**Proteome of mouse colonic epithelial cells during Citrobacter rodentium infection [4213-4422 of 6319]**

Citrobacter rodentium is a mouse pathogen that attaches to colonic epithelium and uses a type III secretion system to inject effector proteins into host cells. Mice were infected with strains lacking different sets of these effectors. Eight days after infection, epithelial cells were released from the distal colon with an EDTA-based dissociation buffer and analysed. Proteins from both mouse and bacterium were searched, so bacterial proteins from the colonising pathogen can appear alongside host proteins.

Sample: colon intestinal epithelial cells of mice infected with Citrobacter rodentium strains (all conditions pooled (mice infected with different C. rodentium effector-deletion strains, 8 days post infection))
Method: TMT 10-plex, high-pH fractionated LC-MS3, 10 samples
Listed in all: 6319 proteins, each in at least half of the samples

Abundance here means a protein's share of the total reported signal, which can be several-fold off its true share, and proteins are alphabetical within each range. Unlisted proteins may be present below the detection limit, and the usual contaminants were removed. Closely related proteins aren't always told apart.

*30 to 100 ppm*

| gene name | accession | protein name | organism |
| --- | --- | --- | --- |
| Aak1 | Q3UHJ0 | AP2-associated protein kinase 1 | Mus musculus |
| acnB | D2THD0 | Aconitate hydratase B | Citrobacter rodentium |
| adcA | D2TIR8 | Putative adhesin autotransporter | Citrobacter rodentium |
| Adsl | P54822 | Adenylosuccinate lyase | Mus musculus |
| Aifm2 | Q8BUE4 | Ferroptosis suppressor protein 1 | Mus musculus |
| Aim2 | Q91VJ1 | Interferon-inducible protein AIM2 | Mus musculus |
| Akr1b8 | P45377 | Aldose reductase-related protein 2 | Mus musculus |
| alaS | D2TLG1 | Alanine--tRNA ligase | Citrobacter rodentium |
| Aldh3b2 | E9Q3E1 | Aldehyde dehydrogenase family 3 member B2 | Mus musculus |
| Alg8 | Q6P8H8 | Dolichyl pyrophosphate Glc1Man9GlcNAc2 alpha-1,3-glucosyltransferase | Mus musculus |
| Ankmy2 | Q3TPE9 | Ankyrin repeat and MYND domain-containing protein 2 | Mus musculus |
| Ano7 | Q14AT5 | Anoctamin-7 | Mus musculus |
| Ap3s1 | Q9DCR2 | AP-3 complex subunit sigma-1 | Mus musculus |
| Apoc1 | P34928 | Apolipoprotein C-I | Mus musculus |
| Apoh | Q01339 | Beta-2-glycoprotein 1 | Mus musculus |
| Araf | P04627 | Serine/threonine-protein kinase A-Raf | Mus musculus |
| Arhgap35 | Q91YM2 | Rho GTPase-activating protein 35 | Mus musculus |
| Arhgef28 | P97433 | Rho guanine nucleotide exchange factor 28 | Mus musculus |
| Arid5b | Q8BM75 | AT-rich interactive domain-containing protein 5B | Mus musculus |
| Arl2 | Q9D0J4 | ADP-ribosylation factor-like protein 2 | Mus musculus |
| Armh3 | Q6PD19 | Armadillo-like helical domain-containing protein 3 | Mus musculus |
| Aspscr1 | Q8VBT9 | Tether containing UBX domain for GLUT4 | Mus musculus |
| Atf7ip | Q7TT18 | Activating transcription factor 7-interacting protein 1 | Mus musculus |
| B3gnt5 | Q8BGY6 | Lactosylceramide 1,3-N-acetyl-beta-D-glucosaminyltransferase | Mus musculus |
| Blvra | Q9CY64 | Biliverdin reductase A | Mus musculus |
| Brcc3 | P46737 | Lys-63-specific deubiquitinase BRCC36 | Mus musculus |
| Ca12 | Q8CI85 | Carbonic anhydrase 12 | Mus musculus |
| Capns1 | O88456 | Calpain small subunit 1 | Mus musculus |
| Cblc | Q80XL1 | E3 ubiquitin-protein ligase CBL-C | Mus musculus |
| Cd63 | P41731 | CD63 antigen | Mus musculus |
| Cdc23 | Q8BGZ4 | Cell division cycle protein 23 homolog | Mus musculus |
| Cdv3 | Q4VAA2 | Protein CDV3 | Mus musculus |
| Chmp6 | P0C0A3 | Charged multivesicular body protein 6 | Mus musculus |
| Clns1a | Q61189 | Methylosome subunit pICln | Mus musculus |
| Cmss1 | Q9CZT6 | Protein CMSS1 | Mus musculus |
| COA4 | Q8BT51 | Cytochrome c oxidase assembly factor 4 homolog, mitochondrial | Mus musculus |
| Cops6 | O88545 | COP9 signalosome complex subunit 6 | Mus musculus |
| Crb3 | Q8QZT4 | Protein crumbs homolog 3 | Mus musculus |
| Creb1 | Q01147 | Cyclic AMP-responsive element-binding protein 1 | Mus musculus |
| crp | D2TMD3 | Cyclic AMP receptor protein (Catabolite gene activator) | Citrobacter rodentium |
| Ctsh | P49935 | Pro-cathepsin H | Mus musculus |
| Ctsl | P06797 | Procathepsin L | Mus musculus |
| Cyp27a1 | Q9DBG1 | Sterol 26-hydroxylase, mitochondrial | Mus musculus |
| damX | D2TLQ0 | Cell division protein DamX | Citrobacter rodentium |
| Ddt | O35215 | D-dopachrome decarboxylase | Mus musculus |
| Ddx56 | Q9D0R4 | Probable ATP-dependent RNA helicase DDX56 | Mus musculus |
| Deptor | Q570Y9 | DEP domain-containing mTOR-interacting protein | Mus musculus |
| Derl1 | Q99J56 | Derlin-1 | Mus musculus |
| Dnajb9 | Q9QYI6 | DnaJ homolog subfamily B member 9 | Mus musculus |
| Drap1 | Q9D6N5 | Dr1-associated corepressor | Mus musculus |
| Eif4enif1 | Q9EST3 | Eukaryotic translation initiation factor 4E transporter | Mus musculus |
| Epn3 | Q91W69 | Epsin-3 | Mus musculus |
| Ercc2 | O08811 | General transcription and DNA repair factor IIH helicase subunit XPD | Mus musculus |
| espA | D2TKE3 | T3SS translocator protein EspA | Citrobacter rodentium |
| Exph5 | Q0VAV2 | Exophilin-5 | Mus musculus |
| Fam110c | Q8VE94 | Protein FAM110C | Mus musculus |
| Fam241a | Q9CZL2 | Uncharacterized protein FAM241A | Mus musculus |
| Fam83g | Q5SWY7 | Protein FAM83G | Mus musculus |
| Fen1 | P39749 | Flap endonuclease 1 | Mus musculus |
| Fmc1 | Q9CR13 | Protein FMC1 homolog | Mus musculus |
| Galk1 | Q9R0N0 | Galactokinase | Mus musculus |
| Gbp5 | Q8CFB4 | Guanylate-binding protein 5 | Mus musculus |
| Gclm | O09172 | Glutamate--cysteine ligase regulatory subunit | Mus musculus |
| Gle1 | Q8R322 | mRNA export factor GLE1 | Mus musculus |
| Gmeb1 | Q9JL60 | Glucocorticoid modulatory element-binding protein 1 | Mus musculus |
| Gmppa | Q922H4 | Mannose-1-phosphate guanylyltransferase regulatory subunit alpha | Mus musculus |
| Gnl1 | P36916 | Guanine nucleotide-binding protein-like 1 | Mus musculus |
| Gorasp1 | Q91X51 | Golgi reassembly-stacking protein 1 | Mus musculus |
| Gpat3 | Q8C0N2 | Glycerol-3-phosphate acyltransferase 3 | Mus musculus |
| grcA | D2TU35 | Autonomous glycyl radical cofactor | Citrobacter rodentium |
| Gsk3a | Q2NL51 | Glycogen synthase kinase-3 alpha | Mus musculus |
| Gtf2a1 | Q99PM3 | Transcription initiation factor IIA subunit 1 | Mus musculus |
| Gtf2h4 | O70422 | General transcription factor IIH subunit 4 | Mus musculus |
| Gxylt1 | Q3UHH8 | Glucoside xylosyltransferase 1 | Mus musculus |
| gyrB | D2THW4 | DNA gyrase subunit B | Citrobacter rodentium |
| Hacl1 | Q9QXE0 | 2-hydroxyacyl-CoA lyase 1 | Mus musculus |
| Hagh | Q99KB8 | Hydroxyacylglutathione hydrolase, mitochondrial | Mus musculus |
| Hpse | Q6YGZ1 | Heparanase | Mus musculus |
| Impa1 | O55023 | Inositol monophosphatase 1 | Mus musculus |
| Ing2 | Q9ESK4 | Inhibitor of growth protein 2 | Mus musculus |
| Inip | Q3TXT3 | SOSS complex subunit C | Mus musculus |
| Inppl1 | Q6P549 | Phosphatidylinositol 3,4,5-trisphosphate 5-phosphatase 2 | Mus musculus |
| Irag2 | Q60664 | Inositol 1,4,5-triphosphate receptor associated 2 | Mus musculus |
| Kalrn | A2CG49 | Kalirin | Mus musculus |
| Kdf1 | A2A9F4 | Keratinocyte differentiation factor 1 | Mus musculus |
| Kif20a | P97329 | Kinesin-like protein KIF20A | Mus musculus |
| Lama3 | Q61789 | Laminin subunit alpha-3 | Mus musculus |
| Ly6c1 | P0CW02 | Lymphocyte antigen 6C1 | Mus musculus |
| Man2b2 | O54782 | Epididymis-specific alpha-mannosidase | Mus musculus |
| Map2k6 | P70236 | Dual specificity mitogen-activated protein kinase kinase 6 | Mus musculus |
| Mark3 | Q03141 | MAP/microtubule affinity-regulating kinase 3 | Mus musculus |
| Mcmbp | Q8R3C0 | Mini-chromosome maintenance complex-binding protein | Mus musculus |
| Meak7 | Q8K0P3 | MTOR-associated protein MEAK7 | Mus musculus |
| Mib1 | Q80SY4 | E3 ubiquitin-protein ligase MIB1 | Mus musculus |
| Mid1 | O70583 | E3 ubiquitin-protein ligase Midline-1 | Mus musculus |
| Mier1 | Q5UAK0 | Mesoderm induction early response protein 1 | Mus musculus |
| Mmtag2 | Q99LX5 | Multiple myeloma tumor-associated protein 2 homolog | Mus musculus |
| Msmo1 | Q9CRA4 | Methylsterol monooxygenase 1 | Mus musculus |
| Msn | P26041 | Moesin | Mus musculus |
| Mvd | Q99JF5 | Diphosphomevalonate decarboxylase | Mus musculus |
| Myg1 | Q9JK81 | MYG1 exonuclease | Mus musculus |
| Myh10 | Q61879 | Myosin-10 | Mus musculus |
| Myo5a | Q99104 | Unconventional myosin-Va | Mus musculus |
| Myo9b | Q9QY06 | Unconventional myosin-IXb | Mus musculus |
| Naaa | Q9D7V9 | N-acylethanolamine-hydrolyzing acid amidase | Mus musculus |
| Ndufaf8 | A2AMZ4 | NADH dehydrogenase [ubiquinone] 1 alpha subcomplex assembly factor 8 | Mus musculus |
| Nmd3 | Q99L48 | 60S ribosomal export protein NMD3 | Mus musculus |
| Nrap | Q80XB4 | Nebulin-related-anchoring protein | Mus musculus |
| Nrm | Q8VC65 | Nurim | Mus musculus |
| Nsmce3 | Q9CPR8 | Non-structural maintenance of chromosomes element 3 homolog | Mus musculus |
| Nsun4 | Q9CZ57 | 5-cytosine rRNA methyltransferase NSUN4 | Mus musculus |
| Nubp2 | Q9R061 | Cytosolic Fe-S cluster assembly factor NUBP2 | Mus musculus |
| Parp3 | Q3ULW8 | Protein mono-ADP-ribosyltransferase PARP3 | Mus musculus |
| Pcolce | Q61398 | Procollagen C-endopeptidase enhancer 1 | Mus musculus |
| Pfdn2 | O70591 | Prefoldin subunit 2 | Mus musculus |
| Pgs1 | Q8BHF7 | CDP-diacylglycerol--glycerol-3-phosphate 3-phosphatidyltransferase, mitochondrial | Mus musculus |
| Phactr4 | Q501J7 | Phosphatase and actin regulator 4 | Mus musculus |
| Phf8 | Q80TJ7 | Histone lysine demethylase PHF8 | Mus musculus |
| Phldb1 | Q6PDH0 | Pleckstrin homology-like domain family B member 1 | Mus musculus |
| Phrf1 | A6H619 | PHD and RING finger domain-containing protein 1 | Mus musculus |
| Phyh | O35386 | Phytanoyl-CoA dioxygenase, peroxisomal | Mus musculus |
| Pigu | Q8K358 | GPI-anchor transamidase component PIGU | Mus musculus |
| Pip4k2c | Q91XU3 | Phosphatidylinositol 5-phosphate 4-kinase type-2 gamma | Mus musculus |
| Pltp | P55065 | Phospholipid transfer protein | Mus musculus |
| Ppfibp1 | Q8C8U0 | Liprin-beta-1 | Mus musculus |
| Ppp2r5e | Q61151 | Serine/threonine-protein phosphatase 2A 56 kDa regulatory subunit epsilon isoform | Mus musculus |
| Prpsap2 | Q8R574 | Phosphoribosyl pyrophosphate synthase-associated protein 2 | Mus musculus |
| Prxl2b | Q9DB60 | Prostamide/prostaglandin F synthase | Mus musculus |
| Psmb7 | P70195 | Proteasome subunit beta type-7 | Mus musculus |
| Ptgis | O35074 | Prostacyclin synthase | Mus musculus |
| Ptgr2 | Q8VDQ1 | Prostaglandin reductase 2 | Mus musculus |
| Ptpn2 | Q06180 | Tyrosine-protein phosphatase non-receptor type 2 | Mus musculus |
| Ptpn3 | A2ALK8 | Tyrosine-protein phosphatase non-receptor type 3 | Mus musculus |
| Pycr3 | Q9DCC4 | Pyrroline-5-carboxylate reductase 3 | Mus musculus |
| Q8C3W1 | Q8C3W1 | Uncharacterized protein C1orf198 homolog | Mus musculus |
| Q9CRC3 | Q9CRC3 | UPF0235 protein C15orf40 homolog | Mus musculus |
| Rab5if | Q9CQT9 | GEL complex subunit OPTI | Mus musculus |
| Rbp4 | Q00724 | Retinol-binding protein 4 | Mus musculus |
| Rictor | Q6QI06 | Rapamycin-insensitive companion of mTOR | Mus musculus |
| Rnf121 | Q8R1Z9 | E3 ubiquitin ligase Rnf121 | Mus musculus |
| Rnf6 | Q9DBU5 | E3 ubiquitin-protein ligase RNF6 | Mus musculus |
| ROD_p2261 | D2TVC8 | Putative exported protein | Citrobacter rodentium |
| Rpa2 | Q62193 | Replication protein A 32 kDa subunit | Mus musculus |
| Rpl36 | P47964 | Large ribosomal subunit protein eL36 | Mus musculus |
| Rpl37 | Q9D823 | Large ribosomal subunit protein eL37 | Mus musculus |
| rplQ | D2TN93 | 50S ribosomal protein L17 | Citrobacter rodentium |
| rpsC | D2TMI9 | 30S ribosomal protein S3 | Citrobacter rodentium |
| rpsM | D2TN89 | 30S ribosomal protein S13 | Citrobacter rodentium |
| Rrn3 | B2RS91 | RNA polymerase I-specific transcription initiation factor RRN3 | Mus musculus |
| Rufy1 | Q8BIJ7 | RUN and FYVE domain-containing protein 1 | Mus musculus |
| Rundc1 | Q0VDN7 | RUN domain-containing protein 1 | Mus musculus |
| Sbf1 | Q6ZPE2 | Myotubularin-related protein 5 | Mus musculus |
| Scap | Q6GQT6 | Sterol regulatory element-binding protein cleavage-activating protein | Mus musculus |
| Scnn1a | Q61180 | Epithelial sodium channel subunit alpha | Mus musculus |
| Septin8 | Q8CHH9 | Septin-8 | Mus musculus |
| Serf2 | P84102 | Small EDRK-rich factor 2 | Mus musculus |
| Sh3bp1 | P55194 | SH3 domain-binding protein 1 | Mus musculus |
| Shroom2 | A2ALU4 | Protein Shroom2 | Mus musculus |
| Slain2 | Q8CI08 | SLAIN motif-containing protein 2 | Mus musculus |
| Slc35e1 | Q8CD26 | Solute carrier family 35 member E1 | Mus musculus |
| Slc35f5 | Q8R314 | Solute carrier family 35 member F5 | Mus musculus |
| Slc35g1 | Q8BY79 | Solute carrier family 35 member G1 | Mus musculus |
| Slc38a2 | Q8CFE6 | Sodium-coupled neutral amino acid symporter 2 | Mus musculus |
| Slfn9 | B1ARD6 | Schlafen family member 9 | Mus musculus |
| Smc6 | Q924W5 | Structural maintenance of chromosomes protein 6 | Mus musculus |
| Spink1 | P09036 | Serine protease inhibitor Kazal-type 1 | Mus musculus |
| spy | D2TGR4 | Spheroplast protein Y | Citrobacter rodentium |
| Srfbp1 | Q9CZ91 | Serum response factor-binding protein 1 | Mus musculus |
| Stard3 | Q61542 | StAR-related lipid transfer protein 3 | Mus musculus |
| Stard7 | Q8R1R3 | StAR-related lipid transfer protein 7, mitochondrial | Mus musculus |
| Stk17b | Q8BG48 | Serine/threonine-protein kinase 17B | Mus musculus |
| Stk26 | Q99JT2 | Serine/threonine-protein kinase 26 | Mus musculus |
| Stk4 | Q9JI11 | Serine/threonine-protein kinase 4 | Mus musculus |
| Stxbp6 | Q8R3T5 | Syntaxin-binding protein 6 | Mus musculus |
| Syvn1 | Q9DBY1 | E3 ubiquitin-protein ligase synoviolin | Mus musculus |
| Taf7 | Q9R1C0 | Transcription initiation factor TFIID subunit 7 | Mus musculus |
| Tax1bp3 | Q9DBG9 | Tax1-binding protein 3 | Mus musculus |
| Tbc1d20 | Q9D9I4 | TBC1 domain family member 20 | Mus musculus |
| Tbcd | Q8BYA0 | Tubulin-specific chaperone D | Mus musculus |
| Tbl1x | Q9QXE7 | F-box-like/WD repeat-containing protein TBL1X | Mus musculus |
| Tcf20 | Q9EPQ8 | Transcription factor 20 | Mus musculus |
| Tfb1m | Q8JZM0 | Dimethyladenosine transferase 1, mitochondrial | Mus musculus |
| Themis3 | Q9CU24 | Protein THEMIS3 | Mus musculus |
| Thoc3 | Q8VE80 | THO complex subunit 3 | Mus musculus |
| Timm17a | Q9Z0V8 | Mitochondrial import inner membrane translocase subunit Tim17-A | Mus musculus |
| Timm22 | Q9CQ85 | Mitochondrial import inner membrane translocase subunit Tim22 | Mus musculus |
| Tmc5 | Q32NZ6 | Transmembrane channel-like protein 5 | Mus musculus |
| Tmem126b | Q9D1R1 | Complex I assembly factor TMEM126B, mitochondrial | Mus musculus |
| Tmem164 | Q6PHN7 | Transmembrane protein 164 | Mus musculus |
| Tmem192 | Q9CXT7 | Transmembrane protein 192 | Mus musculus |
| Tmem68 | Q9D850 | DGAT1/2-independent enzyme synthesizing storage lipids | Mus musculus |
| Tnfaip8 | Q921Z5 | Tumor necrosis factor alpha-induced protein 8 | Mus musculus |
| Tns4 | Q8BZ33 | Tensin-4 | Mus musculus |
| Toe1 | Q9D2E2 | Target of EGR1 protein 1 | Mus musculus |
| Tox4 | Q8BU11 | TOX high mobility group box family member 4 | Mus musculus |
| Trafd1 | Q3UDK1 | TRAF-type zinc finger domain-containing protein 1 | Mus musculus |
| Trim16 | Q99PP9 | Tripartite motif-containing protein 16 | Mus musculus |
| Tspan14 | Q8QZY6 | Tetraspanin-14 | Mus musculus |
| Ttc1 | Q91Z38 | Tetratricopeptide repeat protein 1 | Mus musculus |
| Tuba1c | P68373 | Tubulin alpha-1C chain | Mus musculus |
| Tubg1 | P83887 | Tubulin gamma-1 chain | Mus musculus |
| Ube2i | P63280 | SUMO-conjugating enzyme UBC9 | Mus musculus |
| Ubl5 | Q9EPV8 | Ubiquitin-like protein 5 | Mus musculus |
| Ubqln4 | Q99NB8 | Ubiquilin-4 | Mus musculus |
| Uchl3 | Q9JKB1 | Ubiquitin carboxyl-terminal hydrolase isozyme L3 | Mus musculus |
| Ugt2b17 | P17717 | UDP-glucuronosyltransferase 2B17 | Mus musculus |
| Vamp4 | O70480 | Vesicle-associated membrane protein 4 | Mus musculus |
| Vps51 | Q3UVL4 | Vacuolar protein sorting-associated protein 51 homolog | Mus musculus |
| Xpr1 | Q9Z0U0 | Solute carrier family 53 member 1 | Mus musculus |
| Xrcc5 | P27641 | X-ray repair cross-complementing protein 5 | Mus musculus |